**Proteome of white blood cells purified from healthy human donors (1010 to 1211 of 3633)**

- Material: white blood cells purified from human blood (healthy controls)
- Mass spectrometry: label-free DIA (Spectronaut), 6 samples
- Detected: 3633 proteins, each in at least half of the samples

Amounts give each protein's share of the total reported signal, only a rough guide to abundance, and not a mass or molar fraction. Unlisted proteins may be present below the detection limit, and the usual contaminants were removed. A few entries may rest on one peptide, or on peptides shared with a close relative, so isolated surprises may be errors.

Rank	Gene	Accession	Protein	Abundance (ppm)
1010	CD226	Q15762	CD226 antigen	43
1011	PSMD7	P51665	26S proteasome non-ATPase regulatory subunit 7	43
1012	ABHD16A	O95870	Phosphatidylserine lipase ABHD16A	43
1013	NCK2	O43639	Cytoplasmic protein NCK2	43
1014	IPO7	O95373	Importin-7	43
1015	OGDH	Q02218	2-oxoglutarate dehydrogenase complex component E1	43
1016	MYO1G	B0I1T2	Unconventional myosin-Ig	43
1017	RPS21	P63220	Small ribosomal subunit protein eS21	43
1018	P2RX1	P51575	P2X purinoceptor 1	43
1019	YKT6	O15498	Synaptobrevin homolog YKT6	43
1020	PRKAA1	Q13131	5'-AMP-activated protein kinase catalytic subunit alpha-1	43
1021	RPS15	P62841	Small ribosomal subunit protein uS19	43
1022	NDUFC2	O95298	NADH dehydrogenase [ubiquinone] 1 subunit C2	43
1023	THYN1	Q9P016	Thymocyte nuclear protein 1	43
1024	SYNCRIP	O60506	Heterogeneous nuclear ribonucleoprotein Q	43
1025	DBI	P07108	Acyl-CoA-binding protein	43
1026	PRKACB	P22694	cAMP-dependent protein kinase catalytic subunit beta	42
1027	RTCB	Q9Y3I0	RNA-splicing ligase RtcB homolog	42
1028	NBEAL2	Q6ZNJ1	Neurobeachin-like protein 2	42
1029	TAP1	Q03518	Antigen peptide transporter 1	42
1030	APEH	P13798	Acylamino-acid-releasing enzyme	42
1031	VTN	P04004	Vitronectin	42
1032	HSP90AA4P	Q58FG1	Putative heat shock protein HSP 90-alpha A4	42
1033	DGKA	P23743	Diacylglycerol kinase alpha	42
1034	RENBP	P51606	N-acylglucosamine 2-epimerase	42
1035	ATP6V1G1	O75348	V-type proton ATPase subunit G 1	42
1036	RPS10	P46783	Small ribosomal subunit protein eS10	42
1037	MBOAT7	Q96N66	Membrane-bound acylglycerophosphatidylinositol O-acyltransferase MBOAT7	42
1038	OLA1	Q9NTK5	Obg-like ATPase 1	42
1039	PTPN7	P35236	Tyrosine-protein phosphatase non-receptor type 7	42
1040	PYGB	P11216	Glycogen phosphorylase, brain form	42
1041	GGH	Q92820	Gamma-glutamyl hydrolase	42
1042	DTYMK	P23919	Thymidylate kinase	42
1043	ALG10	Q5BKT4	Dol-P-Glc:Glc(2)Man(9)GlcNAc(2)-PP-Dol alpha-1,2-glucosyltransferase	42
1044	PPM1B	O75688	Protein phosphatase 1B	42
1045	UBE2M	P61081	NEDD8-conjugating enzyme Ubc12	42
1046	B2M	P61769	Beta-2-microglobulin	41
1047	SDHB	P21912	Succinate dehydrogenase [ubiquinone] iron-sulfur subunit, mitochondrial	41
1048	HPCAL1	P37235	Hippocalcin-like protein 1	41
1049	MYO9B	Q13459	Unconventional myosin-IXb	41
1050	HACD3	Q9P035	Very-long-chain (3R)-3-hydroxyacyl-CoA dehydratase 3	41
1051	MAGOHB	Q96A72	Protein mago nashi homolog 2	41
1052	PTGES3	Q15185	Prostaglandin E synthase 3	41
1053	UBA6	A0AVT1	Ubiquitin-like modifier-activating enzyme 6	41
1054	HNRNPA1	P09651	Heterogeneous nuclear ribonucleoprotein A1	41
1055	RGS18	Q9NS28	Regulator of G-protein signaling 18	41
1056	HSD17B10	Q99714	3-hydroxyacyl-CoA dehydrogenase type-2	41
1057	PROS1	P07225	Vitamin K-dependent protein S	41
1058	OSCAR	Q8IYS5	Osteoclast-associated immunoglobulin-like receptor	41
1059	CCDC88B	A6NC98	Coiled-coil domain-containing protein 88B	41
1060	CYC1	P08574	Cytochrome c1, heme protein, mitochondrial	40
1061	ARCN1	P48444	Coatomer subunit delta	40
1062	ARGLU1	Q9NWB6	Arginine and glutamate-rich protein 1	40
1063	CASP3	P42574	Caspase-3	40
1064	UBA7	P41226	Ubiquitin-like modifier-activating enzyme 7	40
1065	SPI1	P17947	Transcription factor PU.1	40
1066	SEPTIN2	Q15019	Septin-2	40
1067	CAPN2	P17655	Calpain-2 catalytic subunit	40
1068	UQCR10	Q9UDW1	Cytochrome b-c1 complex subunit 9	40
1069	DCTN3	O75935	Dynactin subunit 3	40
1070	NOP58	Q9Y2X3	Nucleolar protein 58	40
1071	NIPSNAP3A	Q9UFN0	Protein NipSnap homolog 3A	40
1072	MAN2B1	O00754	Lysosomal alpha-mannosidase	40
1073	STAT5A	P42229	Signal transducer and activator of transcription 5A	40
1074	ALAD	P13716	Delta-aminolevulinic acid dehydratase	40
1075	SAR1A	Q9NR31	Small COPII coat GTPase SAR1A	40
1076	ROCK2	O75116	Rho-associated protein kinase 2	40
1077	EIF3C	Q99613	Eukaryotic translation initiation factor 3 subunit C	39
1078	MATR3	P43243	Matrin-3	39
1079	KALRN	O60229	Kalirin	39
1080	FIS1	Q9Y3D6	Mitochondrial fission 1 protein	39
1081	PLEKHO2	Q8TD55	Pleckstrin homology domain-containing family O member 2	39
1082	NDUFS8	O00217	NADH dehydrogenase [ubiquinone] iron-sulfur protein 8, mitochondrial	39
1083	DEF6	Q9H4E7	Differentially expressed in FDCP 6 homolog	39
1084	AMPD2	Q01433	AMP deaminase 2	39
1085	TNFAIP6	P98066	Tumor necrosis factor-inducible gene 6 protein	39
1086	PSMD6	Q15008	26S proteasome non-ATPase regulatory subunit 6	39
1087	GMIP	Q9P107	GEM-interacting protein	39
1088	LAP3	P28838	Cytosol aminopeptidase	39
1089	TJP2	Q9UDY2	Tight junction protein 2	39
1090	RASSF2	P50749	Ras association domain-containing protein 2	39
1091	STEAP4	Q687X5	Metalloreductase STEAP4	39
1092	FH	P07954	Fumarate hydratase, mitochondrial	39
1093	GET3	O43681	ATPase GET3	39
1094	HEXB	P07686	Beta-hexosaminidase subunit beta	39
1095	ATP1B3	P54709	Sodium/potassium-transporting ATPase subunit beta-3	39
1096	MMP25	Q9NPA2	Matrix metalloproteinase-25	39
1097	PSMB2	P49721	Proteasome subunit beta type-2	39
1098	USP5	P45974	Ubiquitin carboxyl-terminal hydrolase 5	39
1099	TRIM58	Q8NG06	E3 ubiquitin-protein ligase TRIM58	39
1100	XPO7	Q9UIA9	Exportin-7	39
1101	PACS1	Q6VY07	Phosphofurin acidic cluster sorting protein 1	39
1102	CNPY2	Q9Y2B0	Protein canopy homolog 2	39
1103	ATP8A1	Q9Y2Q0	Phospholipid-transporting ATPase IA	39
1104	MAPK14	Q16539	Mitogen-activated protein kinase 14	39
1105	ECHS1	P30084	Enoyl-CoA hydratase, mitochondrial	39
1106	FBP2	O00757	Fructose-1,6-bisphosphatase isozyme 2	38
1107	KPNB1	Q14974	Importin subunit beta-1	38
1108	APRT	P07741	Adenine phosphoribosyltransferase	38
1109	AGL	P35573	Glycogen debranching enzyme	38
1110	UBL5	Q9BZL1	Ubiquitin-like protein 5	38
1111	SURF4	O15260	Surfeit locus protein 4	38
1112	ALDH3B1	P43353	Aldehyde dehydrogenase family 3 member B1	38
1113	U2AF1	Q01081	Splicing factor U2AF 35 kDa subunit	38
1114	MINPP1	Q9UNW1	Multiple inositol polyphosphate phosphatase 1	38
1115	GSTK1	Q9Y2Q3	Glutathione S-transferase kappa 1	38
1116	CCAR2	Q8N163	Cell cycle and apoptosis regulator protein 2	38
1117	GNA13	Q14344	Guanine nucleotide-binding protein subunit alpha-13	38
1118	TMEM167A	Q8TBQ9	Protein kish-A	38
1119	SULT1A1	P50225	Sulfotransferase 1A1	38
1120	MPDU1	O75352	Mannose-P-dolichol utilization defect 1 protein	38
1121	PLP2	Q04941	Proteolipid protein 2	38
1122	SH3GLB1	Q9Y371	Endophilin-B1	38
1123	API5	Q9BZZ5	Apoptosis inhibitor 5	38
1124	RPL17	P18621	Large ribosomal subunit protein uL22	38
1125	MX2	P20592	Interferon-induced GTP-binding protein Mx2	37
1126	ZMPSTE24	O75844	CAAX prenyl protease 1 homolog	37
1127	LSM6	P62312	U6 snRNA-associated Sm-like protein LSm6	37
1128	DCTN2	Q13561	Dynactin subunit 2	37
1129	ATP6V1H	Q9UI12	V-type proton ATPase subunit H	37
1130	PICALM	Q13492	Phosphatidylinositol-binding clathrin assembly protein	37
1131	LRRC47	Q8N1G4	Leucine-rich repeat-containing protein 47	37
1132	DNAAF5	Q86Y56	Dynein axonemal assembly factor 5	37
1133	EIF3D	O15371	Eukaryotic translation initiation factor 3 subunit D	37
1134	CDC42	P60953	Cell division control protein 42 homolog	37
1135	SLC27A2	O14975	Long-chain fatty acid transport protein 2	37
1136	HEBP1	Q9NRV9	Heme-binding protein 1	37
1137	AP2B1	P63010	AP-2 complex subunit beta	37
1138	PREX1	Q8TCU6	Phosphatidylinositol 3,4,5-trisphosphate-dependent Rac exchanger 1 protein	37
1139	POLR2B	P30876	DNA-directed RNA polymerase II subunit RPB2	37
1140	PSMD13	Q9UNM6	26S proteasome non-ATPase regulatory subunit 13	37
1141	CBFB	Q13951	Core-binding factor subunit beta	37
1142	TPR	P12270	Nucleoprotein TPR	37
1143	MTCH2	Q9Y6C9	Mitochondrial carrier homolog 2	37
1144	SYTL4	Q96C24	Synaptotagmin-like protein 4	36
1145	STRN	O43815	Striatin	36
1146	LMNA	P02545	Prelamin-A/C	36
1147	HGS	O14964	Hepatocyte growth factor-regulated tyrosine kinase substrate	36
1148	CHP1	Q99653	Calcineurin B homologous protein 1	36
1149	TIMP3	P35625	Metalloproteinase inhibitor 3	36
1150	SNRPA1	P09661	U2 small nuclear ribonucleoprotein A'	36
1151	PSMC6	P62333	26S proteasome regulatory subunit 10B	36
1152	BROX	Q5VW32	BRO1 domain-containing protein BROX	36
1153	TOR4A	Q9NXH8	Torsin-4A	36
1154	VNN1	O95497	Pantetheinase	36
1155	PSMB8	P28062	Proteasome subunit beta type-8	36
1156	SH3GL1	Q99961	Endophilin-A2	36
1157	EBP	Q15125	3-beta-hydroxysteroid-Delta(8),Delta(7)-isomerase	36
1158	CHMP6	Q96FZ7	Charged multivesicular body protein 6	36
1159	PPM1A	P35813	Protein phosphatase 1A	36
1160	CLEC1B	Q9P126	C-type lectin domain family 1 member B	36
1161	LSM8	O95777	U6 snRNA-associated Sm-like protein LSm8	36
1162	GGCT	O75223	Gamma-glutamylcyclotransferase	36
1163	PSMB7	Q99436	Proteasome subunit beta type-7	36
1164	CD46	P15529	Membrane cofactor protein	36
1165	GNA14	O95837	Guanine nucleotide-binding protein subunit alpha-14	36
1166	DOCK11	Q5JSL3	Dedicator of cytokinesis protein 11	35
1167	ACAP2	Q15057	Arf-GAP with coiled-coil, ANK repeat and PH domain-containing protein 2	35
1168	ARHGEF6	Q15052	Rho guanine nucleotide exchange factor 6	35
1169	STK38	Q15208	Serine/threonine-protein kinase 38	35
1170	NADK	O95544	NAD kinase	35
1171	ATP6AP2	O75787	Renin receptor	35
1172	STX7	O15400	Syntaxin-7	35
1173	PFKFB2	O60825	6-phosphofructo-2-kinase/fructose-2,6-bisphosphatase 2	35
1174	CUL3	Q13618	Cullin-3	35
1175	TPD52L2	O43399	Tumor protein D54	35
1176	ENPP4	Q9Y6X5	Bis(5'-adenosyl)-triphosphatase ENPP4	35
1177	MAP2K2	P36507	Dual specificity mitogen-activated protein kinase kinase 2	35
1178	NFKB1	P19838	Nuclear factor NF-kappa-B p105 subunit	35
1179	HYOU1	Q9Y4L1	Hypoxia up-regulated protein 1	35
1180	BUB3	O43684	Mitotic checkpoint protein BUB3	35
1181	EML4	Q9HC35	Echinoderm microtubule-associated protein-like 4	35
1182	GNB1	P62873	Guanine nucleotide-binding protein G(I)/G(S)/G(T) subunit beta-1	35
1183	PSTPIP1	O43586	Proline-serine-threonine phosphatase-interacting protein 1	35
1184	APOBR	Q0VD83	Apolipoprotein B receptor	35
1185	SF3A2	Q15428	Splicing factor 3A subunit 2	35
1186	NCKAP1L	P55160	Nck-associated protein 1-like	35
1187	INF2	Q27J81	Inverted formin-2	35
1188	ACOX1	Q15067	Peroxisomal acyl-coenzyme A oxidase 1	35
1189	VPS16	Q9H269	Vacuolar protein sorting-associated protein 16 homolog	34
1190	NCK1	P16333	SH2/SH3 adapter protein NCK1	34
1191	TFAM	Q00059	Transcription factor A, mitochondrial	34
1192	PITPNA	Q00169	Phosphatidylinositol transfer protein alpha isoform	34
1193	XPNPEP1	Q9NQW7	Xaa-Pro aminopeptidase 1	34
1194	CNK3/IPCEF1/IPCEF1	G9CGD6	CNK3/IPCEF1 fusion protein	34
1195	MICAL1	Q8TDZ2	[F-actin]-monooxygenase MICAL1	34
1196	TMCO1	Q9UM00	Calcium load-activated calcium channel	34
1197	MYD88	Q99836	Myeloid differentiation primary response protein MyD88	34
1198	UBA2	Q9UBT2	SUMO-activating enzyme subunit 2	34
1199	VPS29	Q9UBQ0	Vacuolar protein sorting-associated protein 29	34
1200	EIF2S2	P20042	Eukaryotic translation initiation factor 2 subunit 2	34
1201	CYB5R1	Q9UHQ9	NADH-cytochrome b5 reductase 1	34
1202	CDS2	O95674	Phosphatidate cytidylyltransferase 2	34
1203	MAPK1	P28482	Mitogen-activated protein kinase 1	34
1204	TMT1A	Q9H8H3	Thiol S-methyltransferase TMT1A	34
1205	VPS13A	Q96RL7	Intermembrane lipid transfer protein VPS13A	34
1206	CCDC22	O60826	Coiled-coil domain-containing protein 22	34
1207	SLC16A3	O15427	Monocarboxylate transporter 4	34
1208	CDV3	Q9UKY7	Protein CDV3 homolog	33
1209	ACADM	P11310	Medium-chain specific acyl-CoA dehydrogenase, mitochondrial	33
1210	DOCK8	Q8NF50	Dedicator of cytokinesis protein 8	33
1211	SMCHD1	A6NHR9	Structural maintenance of chromosomes flexible hinge domain-containing protein 1	33